**Anti-MYT1L pull-down from brains of newborn homozygous Myt1l mutant mice**

Brain hemispheres from newborn mice carrying two mutant copies of Myt1l, a neuron-specific transcription factor gene linked to autism, were lysed and incubated with an anti-MYT1L antibody or with a control IgG. The mutation is treated as loss of function, but the mutant allele can give rise to an N-terminally truncated MYT1L protein. Comparing the specific pull-down with IgG identifies proteins associated with whatever MYT1L form remains.

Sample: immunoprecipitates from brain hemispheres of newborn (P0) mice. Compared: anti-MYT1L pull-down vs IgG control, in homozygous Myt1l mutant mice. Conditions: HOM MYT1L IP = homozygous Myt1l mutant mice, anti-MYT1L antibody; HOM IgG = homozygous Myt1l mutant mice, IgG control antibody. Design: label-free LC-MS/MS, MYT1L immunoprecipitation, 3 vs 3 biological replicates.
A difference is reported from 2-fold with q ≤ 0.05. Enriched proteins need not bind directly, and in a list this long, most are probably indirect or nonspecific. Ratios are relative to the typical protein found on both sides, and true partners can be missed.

Of 493 proteins compared, 135 were enriched.

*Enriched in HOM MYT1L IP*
Gene name	Name	Factor	Consistent replicates
Myt1l	Myelin transcription factor 1-like protein	13000-fold	3/3
Septin9	Septin-9	6900-fold	3/3
Rcor3	REST corepressor 3	4200-fold	3/3
Pex14	Peroxisomal membrane protein PEX14	2600-fold	3/3
Kdm1a	Lysine-specific histone demethylase 1A	2100-fold	3/3
Septin2	Septin-2	2000-fold	3/3
Evl	Ena/VASP-like protein	1300-fold	3/3
Fasn	Fatty acid synthase	620-fold	3/3
Septin11	Septin-11	500-fold	3/3
Ank2	Ankyrin-2	490-fold	2/2
Tjp2	Tight junction protein 2	450-fold	3/3
Phf21a	PHD finger protein 21A	430-fold	2/2
Uaca	Uveal autoantigen with coiled-coil domains and ankyrin repeats	420-fold	3/3
Znf580	Zinc finger protein 580	380-fold	3/3
Tjp1	Tight junction protein 1	330-fold	3/3
Eif3a	Eukaryotic translation initiation factor 3 subunit A	330-fold	2/2
Afdn	Afadin	310-fold	3/3
Septin5	Septin-5	290-fold	3/3
Eif3h	Eukaryotic translation initiation factor 3 subunit H	230-fold	2/2
Eif3i	Eukaryotic translation initiation factor 3 subunit I	230-fold	3/3
Sptbn1	Spectrin beta chain, non-erythrocytic 1	160-fold	3/3
Calu	Calumenin	160-fold	3/3
Eif3b	Eukaryotic translation initiation factor 3 subunit B	150-fold	2/2
Triobp	TRIO and F-actin-binding protein	150-fold	3/3
Mff	Mitochondrial fission factor	140-fold	3/3
Atrx	Transcriptional regulator ATRX	130-fold	3/3
Tanc2	Protein TANC2	100-fold	2/2
Ppp1r12a	Protein phosphatase 1 regulatory subunit 12A	100-fold	3/3
Septin7	Septin-7	93-fold	3/3
Eif3l	Eukaryotic translation initiation factor 3 subunit L	57-fold	2/2
Maz	Myc-associated zinc finger protein	54-fold	3/3
Mink1	Misshapen-like kinase 1	48-fold	3/3
Cpsf7	Cleavage and polyadenylation specificity factor subunit 7	43-fold	3/3
Sptan1	Spectrin alpha chain, non-erythrocytic 1	41-fold	3/3
Chd8	Chromodomain-helicase-DNA-binding protein 8	40-fold	2/2
Mta2	Metastasis-associated protein MTA2	39-fold	3/3
Eif4a1	Eukaryotic initiation factor 4A-I	33-fold	3/3
Hdac2	Histone deacetylase 2	32-fold	3/3
Septin6	Septin-6	32-fold	3/3
Gatad2b	Transcriptional repressor p66-beta	21-fold	3/3
Srcin1	SRC kinase signaling inhibitor 1	20-fold	3/3
Cav1	Caveolin-1	19-fold	3/3
Camk2g	Calcium/calmodulin-dependent protein kinase type II subunit gamma	18-fold	3/3
Eif3c	Eukaryotic translation initiation factor 3 subunit C	16-fold	3/3
Nudt21	Cleavage and polyadenylation specificity factor subunit 5	15-fold	3/3
Mb21d2	Nucleotidyltransferase MB21D2	13-fold	2/2
Ogt	UDP-N-acetylglucosamine--peptide N-acetylglucosaminyltransferase 110 kDa subunit	12-fold	2/2
Mta1	Metastasis-associated protein MTA1	12-fold	3/3
Kif21a	Kinesin-like protein KIF21A	12-fold	2/2
Hspd1	60 kDa heat shock protein, mitochondrial	12-fold	3/3
Hspa9	Stress-70 protein, mitochondrial	11-fold	3/3
Ccdc88a	Girdin	11-fold	3/3
Ebf3/Ebf1	Transcription factor COE3	10-fold	3/3
Prpf19	Pre-mRNA-processing factor 19	9.3-fold	2/2
Sephs1	Selenide, water dikinase 1	9-fold	3/3
Smarcb1	SWI/SNF-related matrix-associated actin-dependent regulator of chromatin subfamily B member 1	9-fold	2/2
Adnp	Activity-dependent neuroprotector homeobox protein	8.6-fold	2/2
Ctnnb1	Catenin beta-1	8.4-fold	3/3
Map1a	Microtubule-associated protein 1A	8-fold	3/3
Camk2a	Calcium/calmodulin-dependent protein kinase type II subunit alpha	7.8-fold	3/3
Tcof1	Treacle protein	7.7-fold	3/3
Ranbp2	E3 SUMO-protein ligase RanBP2	7.7-fold	3/3
Septin3	Neuronal-specific septin-3	7.6-fold	3/3
Chd5	Chromodomain-helicase-DNA-binding protein 5	7.5-fold	3/3
Bcas2	Pre-mRNA-splicing factor SPF27	7.3-fold	2/2
Csnk2a1	Casein kinase II subunit alpha	6-fold	3/3
Cpsf6	Cleavage and polyadenylation specificity factor subunit 6	5.7-fold	3/3
Git1	ARF GTPase-activating protein GIT1	5.7-fold	3/3
Camk2d	Calcium/calmodulin-dependent protein kinase type II subunit delta	5.6-fold	3/3
Smarce1	SWI/SNF-related matrix-associated actin-dependent regulator of chromatin subfamily E member 1	5.6-fold	3/3
Smarcd1	SWI/SNF-related matrix-associated actin-dependent regulator of chromatin subfamily D member 1	5.2-fold	3/3
Rpl31	Large ribosomal subunit protein eL31	5.2-fold	3/3
Camk2b	Calcium/calmodulin-dependent protein kinase type II subunit beta	5-fold	3/3
Edc3	Enhancer of mRNA-decapping protein 3	4.9-fold	2/2
Satb2	DNA-binding protein SATB2	4.4-fold	3/3
Arhgef7	Rho guanine nucleotide exchange factor 7	4.1-fold	3/3
Top2b	DNA topoisomerase 2-beta	3.9-fold	3/3
Zbtb18	Zinc finger and BTB domain-containing protein 18	3.7-fold	3/3
Zmym4	Zinc finger MYM-type protein 4	3.7-fold	2/2
Tpr	Nucleoprotein TPR	3.6-fold	3/3
Kpnb1	Importin subunit beta-1	3.5-fold	3/3
Srrm1	Serine/arginine repetitive matrix protein 1	3.5-fold	2/2
Dock7	Dedicator of cytokinesis protein 7	3.3-fold	2/2
Rbbp7	Histone-binding protein RBBP7	3.3-fold	3/3
Zkscan3	Zinc finger protein with KRAB and SCAN domains 3	3.2-fold	3/3
Smarcd3	SWI/SNF-related matrix-associated actin-dependent regulator of chromatin subfamily D member 3	3.1-fold	3/3
Mccc2	Methylcrotonoyl-CoA carboxylase beta chain, mitochondrial	3-fold	2/2
Epb41l3	Band 4.1-like protein 3	3-fold	2/2
Rpl8	Large ribosomal subunit protein uL2	3-fold	2/2
Rbbp4	Histone-binding protein RBBP4	2.9-fold	3/3
Prkra	Interferon-inducible double-stranded RNA-dependent protein kinase activator A	2.8-fold	3/3
Ppp1cb	Serine/threonine-protein phosphatase PP1-beta catalytic subunit	2.8-fold	3/3
Rpl7	Large ribosomal subunit protein uL30	2.7-fold	3/3
Ctnna2	Catenin alpha-2	2.6-fold	3/3
Smarcc2	SWI/SNF complex subunit SMARCC2	2.5-fold	3/3
Acin1	Apoptotic chromatin condensation inducer in the nucleus	2.5-fold	2/2
Srsf1	Serine/arginine-rich splicing factor 1	2.4-fold	3/3
Rps3a	Small ribosomal subunit protein eS1	2.3-fold	3/3
Banp	Protein BANP	2.2-fold	3/3
Rpl6	Large ribosomal subunit protein eL6	2.2-fold	3/3
Rbm14	RNA-binding protein 14	2.2-fold	2/2
Rpl14	Large ribosomal subunit protein eL14	2.2-fold	3/3
Ncl	Nucleolin	2.2-fold	3/3
G3bp2	Ras GTPase-activating protein-binding protein 2	2-fold	3/3
Rps6	Small ribosomal subunit protein eS6	2-fold	3/3

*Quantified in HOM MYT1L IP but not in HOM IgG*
Gene	Protein name	Replicates detected
Septin8	Septin-8	3/3
Eloa	Elongin-A	3/3
Sybu	Syntabulin	3/3
Rmdn3	Regulator of microtubule dynamics protein 3	3/3
Eif3e	Eukaryotic translation initiation factor 3 subunit E	3/3
Gulp1	PTB domain-containing engulfment adapter protein 1	3/3
Mrtfb	Myocardin-related transcription factor B	3/3
Lzts3	Leucine zipper putative tumor suppressor 3	3/3
Eif3g	Eukaryotic translation initiation factor 3 subunit G	3/3
Pex5	Peroxisomal targeting signal 1 receptor	3/3
Slx4	Structure-specific endonuclease subunit SLX4	3/3
Yap1	Transcriptional coactivator YAP1	3/3
Septin10	Septin-10	3/3
Nsd3	Histone-lysine N-methyltransferase NSD3	3/3
Phf21b	PHD finger protein 21B	3/3
Zc3h11a	Zinc finger CCCH domain-containing protein 11A	3/3
Rab11fip2	Rab11 family-interacting protein 2	3/3
Pawr	PRKC apoptosis WT1 regulator protein	3/3
Uckl1	Uridine-cytidine kinase-like 1	3/3
Cdc123	Translation initiation factor eIF2 assembly protein	3/3
Vps28	Vacuolar protein sorting-associated protein 28 homolog	3/3
Tasp1	Threonine aspartase 1	3/3
Mprip	Myosin phosphatase Rho-interacting protein	3/3
Ddi2	Protein DDI1 homolog 2	3/3
Slx4ip	Protein SLX4IP	3/3
C4b	Complement C4-B	3/3
Cyria	CYFIP-related Rac1 interactor A	3/3
Srgap1	SLIT-ROBO Rho GTPase-activating protein 1	3/3
Hax1	HCLS1-associated protein X-1	3/3
Jakmip1	Janus kinase and microtubule-interacting protein 1	3/3

MYT1L is still recovered in large excess over IgG in these mutants, so the list most likely reflects partners of the truncated protein rather than a null background; it is not a knockout specificity control. LSD1 (Kdm1a), REST corepressor 3 and PHF21A rank near the top, together with septins and eIF3 subunits. The transcription factor EBF3 and the coactivator YAP1 also appear among the enriched proteins.